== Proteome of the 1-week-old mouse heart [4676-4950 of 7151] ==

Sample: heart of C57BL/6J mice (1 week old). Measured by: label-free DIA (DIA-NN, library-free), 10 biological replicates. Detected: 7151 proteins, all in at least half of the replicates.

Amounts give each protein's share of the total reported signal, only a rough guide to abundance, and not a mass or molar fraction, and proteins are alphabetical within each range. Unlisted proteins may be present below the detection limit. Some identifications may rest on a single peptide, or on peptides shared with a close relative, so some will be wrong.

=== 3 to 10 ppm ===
RIKEN cDNA 2310061I04 gene (2310061I04Rik); ATP-dependent translocase ABCB1 (Abcb1a); 1-acylglycerol-3-phosphate O-acyltransferase ABHD5 (Abhd5); ABI family member 3-binding protein (Abi3bp); Actin-binding LIM protein 3 (Ablim3); Acyl-CoA-binding domain-containing protein 5 (Acbd5); Acyl-coenzyme A thioesterase 3 (Acot3); Long-chain-fatty-acid--CoA ligase 5 (Acsl5); Disintegrin and metalloproteinase domain-containing protein 9 (Adam9); Adhesion G protein-coupled receptor E5 (Adgre5); Adhesion G protein-coupled receptor F5 (Adgrf5); Transcription factor Gibbin (Ahdc1); Ankyrin repeat and LEM domain-containing protein 2 (Ankle2); Serine/threonine-protein phosphatase 6 regulatory ankyrin repeat subunit A (Ankrd28); Amyloid beta precursor like protein 2 (Aplp2); Arf-GAP with Rho-GAP domain, ANK repeat and PH domain-containing protein 3 (Arap3); Rho GTPase-activating protein 31 (Arhgap31); Adipocyte-related X-chromosome expressed sequence 1 (Arxes1/Arxes2); Asparagine synthetase [glutamine-hydrolyzing] (Asns); Autophagy protein 5 (Atg5).
Lipid droplet-regulating VLDL assembly factor AUP1 (Aup1); Cell death regulator Aven (Aven); Beta-1,4-glucuronyltransferase 1 (B4gat1); Breast cancer anti-estrogen resistance protein 1 (Bcar1); Bcl-2-like protein 1 (Bcl2l1); Biogenesis of lysosome-related organelles complex 1 subunit 1 (Bloc1s1); Biogenesis of lysosome-related organelles complex 1 subunit 3 (Bloc1s3); BLOC-1-related complex subunit 5 (Borcs5); Bromodomain-containing protein 9 (Brd9); Membrane protein BRI3 (Bri3); Ribosome biogenesis protein BRX1 homolog (Brix1); Biotinidase (Btd); Voltage-dependent L-type calcium channel subunit beta-1 (Cacnb1); Coiled-coil and C2 domain-containing protein 1B (Cc2d1b); Girdin (Ccdc88a); Centrosomal protein of 55 kDa (Cep55); Ceramide synthase 2 (Cers2); Complement factor D (Cfd); Cingulin-like protein 1 (Cgnl1); Protein capicua homolog (Cic).
Cyclin-dependent kinases regulatory subunit 2 (Cks2); Calcium-activated chloride channel regulator 4A (Clca4a); Polyribonucleotide 5'-hydroxyl-kinase Clp1 (Clp1); Protein cordon-bleu (Cobl); Collagen alpha-2(V) chain (Col5a2); Carboxypeptidase D (Cpd); CPX chromosomal region candidate gene 1 protein homolog (Cpxcr1); Histone lysine acetyltransferase CREBBP (Crebbp); Cytokine receptor-like factor 3 (Crlf3); Spliceosome-associated protein CWC27 homolog (Cwc27); Cytochrome P450 (Cyp2d22); Cysteine-rich and transmembrane domain-containing protein 1 (Cystm1); D-2-hydroxyglutarate dehydrogenase, mitochondrial (D2hgdh); Probable ATP-dependent RNA helicase DDX47 (Ddx47); Protein diaphanous homolog 2 (Diaph2); Divergent protein kinase domain 2A (Dipk2a); Myotonin-protein kinase (Dmpk); Dynein axonemal assembly factor 10 (Dnaaf10); Dynein axonemal assembly factor 5 (Dnaaf5); DnaJ homolog subfamily C member 16 (Dnajc16).
Dedicator of cytokinesis protein 6 (Dock6); Protein Dok-7 (Dok7); D-aminoacyl-tRNA deacylase 2 (Dtd2); tRNA-dihydrouridine(47) synthase [NAD(P)(+)]-like (Dus3l); Uncharacterized protein C4orf54 homolog (E0CYV9); Probable rRNA-processing protein EBP2 (Ebna1bp2); Endothelin-converting enzyme 1 (Ece1); Ephrin-B1 (Efnb1); EH domain-binding protein 1 (Ehbp1); Interferon-induced, double-stranded RNA-activated protein kinase (Eif2ak2); Engulfment and cell motility protein 2 (Elmo2); ELMO domain-containing protein 2 (Elmod2); Ephrin type-B receptor 4 (Ephb4); Endoplasmic reticulum lectin 1 (Erlec1); Endoplasmic reticulum metallopeptidase 1 (Ermp1); Exosome complex component RRP4 (Exosc2); Exostosin-like 2 (Extl2); F-box only protein 4 (Fbxo4); Tyrosine-protein kinase Fer (Fer); Filamin A-interacting protein 1-like (Filip1l).
Forkhead box protein K1 (Foxk1); Secreted frizzled-related protein 3 (Frzb); pre-rRNA 2'-O-ribose RNA methyltransferase FTSJ3 (Ftsj3); GDP-fucose protein O-fucosyltransferase 4 (Fut11); Tyrosine-protein kinase Fyn (Fyn); N-acetylgalactosamine-6-sulfatase (Galns); Transcription factor GATA-6 (Gata6); Glomulin (Glmn); Glycolipid transfer protein (Gltp); Guanine nucleotide-binding protein-like 3 (Gnl3); Glutathione S-transferase theta-1 (Gstt1); Glutathione S-transferase theta-2 (Gstt2); General transcription factor IIE subunit 2 (Gtf2e2); General transcription factor IIF subunit 1 (Gtf2f1); General transcription factor 3C polypeptide 5 (Gtf3c5); GTP-binding protein 4 (Gtpbp4); HCLS1-associated protein X-1 (Hax1); Hyccin (Hycc1); Gamma-interferon-inducible lysosomal thiol reductase (Ifi30); Immunoglobulin kappa variable 1-99 (Igkv1-110).
Immunoglobulin kappa chain variable 8-30 (Igkv8-30); Pro-interleukin-16 (Il16); U3 small nucleolar ribonucleoprotein protein IMP4 (Imp4); Inhibitor of carbonic anhydrase (Inhca); Integrator complex subunit 13 (IntS13); Integrator complex subunit 9 (Ints9); Importin-11 (Ipo11); IQ motif and SEC7 domain-containing protein 1 (Iqsec1); Immunity-related GTPase family M protein 1 (Irgm1); Integrin beta-3 (Itgb3); Junctional adhesion molecule B (Jam2); Kelch-like ECH-associated protein 1 (Keap1); Kinase D-interacting substrate 220 (Kidins220); Laminin subunit alpha-3 (Lama3); Inner nuclear membrane protein Man1 (Lemd3); Lysophosphatidic acid receptor 1 (Lpar1); Leucine-rich repeat and calponin homology domain-containing protein 1 (Lrch1); Ly-6/neurotoxin-like protein 1 (Lynx1); Mitochondrial assembly of ribosomal large subunit protein 1 (Malsu1); Mitogen-activated protein kinase 8 (Mapk8).
Matrilin-2 (Matn2); MTOR-associated protein MEAK7 (Meak7); Mediator of RNA polymerase II transcription subunit 31 (Med31); Myocyte-specific enhancer factor 2A (Mef2a); Homeobox protein Meis1 (Meis1); Methyltransferase-like 26 (Mettl26); N(6)-adenosine-methyltransferase catalytic subunit METTL3 (Mettl3); Alpha-1,6-mannosyl-glycoprotein 2-beta-N-acetylglucosaminyltransferase (Mgat2); [F-actin]-monooxygenase MICAL2 (Mical2); MICAL-like protein 2 (Micall2); MIF4G domain-containing protein (Mif4gd); Ubiquitin carboxyl-terminal hydrolase MINDY-2 (Mindy2); Target of rapamycin complex subunit LST8 (Mlst8); Myocardin-related transcription factor B (Mrtfb); Mitochondrial ribosome-associated GTPase 1 (Mtg1); Microsomal triglyceride transfer protein large subunit (Mttp); Myeloid differentiation primary response protein MyD88 (Myd88); NGFI-A-binding protein 1 (Nab1); Neuroblastoma-amplified sequence (Nbas); Negative elongation factor B (Nelfb).
Nicotinamide/nicotinic acid mononucleotide adenylyltransferase 1 (Nmnat1); RNA-binding protein NOB1 (Nob1); Atrial natriuretic peptide receptor 3 (Npr3); Death domain-containing membrane protein NRADD (Nradd); Nuclear receptor-binding protein 2 (Nrbp2); Neuropilin-2 (Nrp2); 5'-nucleotidase (Nt5e); Cancer-related nucleoside-triphosphatase homolog (Ntpcr); Uridine diphosphate glucose pyrophosphatase NUDT14 (Nudt14); Nucleoporin Nup43 (Nup43); Nuclear valosin-containing protein-like (Nvl); Metalloendopeptidase OMA1, mitochondrial (Oma1); Serine/threonine-protein kinase PAK 3 (Pak3); Protein mono-ADP-ribosyltransferase PARP12 (Parp12); Pre-B-cell leukemia transcription factor 1 (Pbx1); 3',5'-cyclic-AMP phosphodiesterase 4D (Pde4d); Peroxisomal membrane protein 11B (Pex11b); Phosphatase and actin regulator 4 (Phactr4); Phosphorylated adapter RNA export protein (Phax); Lysine-specific demethylase PHF2 (Phf2).
Phosphoethanolamine/phosphocholine phosphatase (Phospho1); PIH1 domain-containing protein 1 (Pih1d1); Phosphatidylinositol 3-kinase catalytic subunit type 3 (Pik3c3); Pleckstrin homology domain-containing family F member 2 (Plekhf2); DNA polymerase alpha subunit B (Pola2); DNA-directed RNA polymerases I, II, and III subunit RPABC5 (Polr2l); Serine/threonine-protein phosphatase 1 regulatory subunit 10 (Ppp1r10); Serine/threonine-protein phosphatase 2A 56 kDa regulatory subunit beta isoform (Ppp2r5b); Peptidylprolyl isomerase domain and WD repeat-containing protein 1 (Ppwd1); Papillary Renal Cell carcinoma (Translocation-associated) (Prcc); Prion-like protein doppel (Prnd); Proline dehydrogenase 1, mitochondrial (Prodh); Protein PRRC2B (Prrc2b); Proteasome subunit beta type-10 (Psmb10); PSME3-interacting protein (Psme3ip1); Receptor-type tyrosine-protein phosphatase kappa (Ptprk); Periodic tryptophan protein 1 homolog (Pwp1); PX domain-containing protein kinase-like protein (Pxk); UPF0690 protein C1orf52 homolog (Q9CWU4); Transcriptional regulator QRICH1 (Qrich1).
Guanine nucleotide exchange factor for Rab-3A (Rab3il1); Ras-related protein Rap-2a (Rap2a); RAS protein activator-like 2 (Rasal2); Retinoblastoma-binding protein 5 (Rbbp5); RalBP1-associated Eps domain-containing protein 2 (Reps2); Chaperone Ric-8A (Ric8a); Tyrosine-protein kinase transmembrane receptor ROR2 (Ror2); Putative large ribosomal subunit protein eL32' (Rpl32-ps); Regulation of nuclear pre-mRNA domain-containing protein 2 (Rprd2); Ribosomal protein S6 kinase alpha-1 (Rps6ka1); Ribosomal protein S6 kinase beta-2 (Rps6kb2); Arginine/serine-rich coiled-coil protein 2 (Rsrc2); Retinoic acid receptor RXR-alpha (Rxra); SAP30-binding protein (Sap30bp); Protein strawberry notch homolog 1 (Sbno1); SR-related CTD-associated factor 11 (Scaf11); Sodium channel protein type 5 subunit alpha (Scn5a); Protein sel-1 homolog 1 (Sel1l); Sentrin-specific protease 3 (Senp3); Serine incorporator 3 (Serinc3).
Alpha-1-antitrypsin 1-5 (Serpina1e); Secreted frizzled-related protein 1 (Sfrp1); Suppressor of IKBKE 1 (Sike1); Superkiller complex protein 3 (Skic3); Mitochondrial ornithine transporter 1 (Slc25a15); Solute carrier family 25 member 34 (Slc25a34); Equilibrative nucleoside transporter 2 (Slc29a2); CMP-sialic acid transporter (Slc35a1); Small acidic protein (Smap); Nonsense-mediated mRNA decay factor SMG8 (Smg8); Gamma-synuclein (Sncg); VPS10 domain-containing receptor SorCS2 (Sorcs2); STAM-binding protein (Stambp); Stefin-2 (Stfa2); Stromal interaction molecule 1 (Stim1); Stimulator of interferon genes protein (Sting1); Syncoilin (Sync); Synaptojanin-1 (Synj1); TAF15 RNA polymerase II, TATA box binding protein (TBP)-associated factor (Taf15); TBC1 domain family member 13 (Tbc1d13).
TBC1 domain family member 17 (Tbc1d17); TBC1 domain family member 9B (Tbc1d9b); Serine/threonine-protein kinase TBK1 (Tbk1); T-complex protein 11-like protein 2 (Tcp11l2); G/T mismatch-specific thymine DNA glycosylase (Tdg); CST complex subunit TEN1 (Ten1); Testin (Tes); Calcineurin B homologous protein 3 (Tesc); Thrombospondin-4 (Thbs4); THO complex subunit 5 homolog (Thoc5); THO complex subunit 7 homolog (Thoc7); Transmembrane 9 superfamily member 1 (Tm9sf1); Bax inhibitor 1 (Tmbim6); Putative divalent cation/proton antiporter TMEM165 (Tmem165); Transmembrane protein 19 (Tmem19); Transmembrane protein 41A (Tmem41a); Transmembrane protein 50B (Tmem50b); TNFAIP3-interacting protein 1 (Tnip1); Trinucleotide repeat-containing gene 6B protein (Tnrc6b); Tensin-2 (Tns2).
Target of EGR1 protein 1 (Toe1); Mitochondrial import receptor subunit TOM40B (Tomm40l); Tripartite motif-containing protein 3 (Trim3); tRNA (uracil-5-)-methyltransferase homolog A (Trmt2a); Pre-rRNA-processing protein TSR1 homolog (Tsr1); Ubiquitin/ISG15-conjugating enzyme E2 L6 (Ube2l6); E3 ubiquitin-protein ligase UBR3 (Ubr3); Ubiquitin domain-containing protein 2 (Ubtd2); Ubiquitin carboxyl-terminal hydrolase 25 (Usp25); Ubiquitin carboxyl-terminal hydrolase 8 (Usp8); Protein UXT (Uxt); Vacuolar protein sorting-associated protein 11 homolog (Vps11); Intermembrane lipid transfer protein VPS13A (Vps13a); Vacuolar protein sorting-associated protein 18 homolog (Vps18); Vacuolar protein sorting-associated protein 33A (Vps33a); VPS35 endosomal protein-sorting factor-like (Vps35l); Vacuolar protein sorting-associated protein 51 homolog (Vps51); Vacuolar protein sorting-associated protein 53 homolog (Vps53); WASH complex subunit 4 (Washc4); WASH complex subunit 5 (Washc5).
WD repeat-containing protein 48 (Wdr48); WD repeat-containing protein 7 (Wdr7); Protein Wiz (Wiz); Pre-mRNA-splicing regulator WTAP (Wtap); Protein yippee-like 5 (Ypel5); Zinc finger C2HC domain-containing protein 1A (Zc2hc1a); Zinc finger CCCH domain-containing protein 11A (Zc3h11a); Zinc finger CCCH domain-containing protein 18 (Zc3h18); Zinc finger CCCH domain-containing protein 4 (Zc3h4); Zinc finger CCHC domain-containing protein 3 (Zcchc3); Zinc finger, MYND-type-containing 8 (Zmynd8); Zinc finger protein 148 (Znf148); Zinc finger protein 428 (Znf428); Zinc-regulated GTPase metalloprotein activator 1 (Zng1); Zinc finger ZZ-type and EF-hand domain-containing protein 1 (Zzef1).